## TASOR (Transcription activation suppressor) in Sus scrofa [A0A287B2V7]

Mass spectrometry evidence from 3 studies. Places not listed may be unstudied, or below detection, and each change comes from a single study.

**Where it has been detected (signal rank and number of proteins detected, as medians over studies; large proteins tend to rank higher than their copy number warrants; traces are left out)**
- granulosa cells; no. 1900 of 3100 (1 study)
- pancreas; no. 3000 of 6000 (1 study)
- pancreatic ductal organoids; no. 4400 of 8300 (1 study)